**Clostridioides difficile pfkA ATP-dependent 6-phosphofructokinase**

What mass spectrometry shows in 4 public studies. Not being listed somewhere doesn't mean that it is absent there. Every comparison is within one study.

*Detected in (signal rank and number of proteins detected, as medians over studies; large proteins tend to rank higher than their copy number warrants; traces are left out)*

- cultured cells | #150 of 1600 (3 studies, 150 to 380)
- cultured cells (Clostridioides difficile with Agathobacter rectalis) | #180 of 1700 (1 study)

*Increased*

- co-culture with Agathobacter rectalis vs mono-culture — Clostridioides difficile 630 grown anaerobically in mGAM medium — 2.5-fold (n=4)

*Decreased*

- spores vs vegetative cells — spores of Clostridioides difficile 630 vs vegetative cells of Clostridioides difficile 630 grown in culture — 2.1-fold (n=3)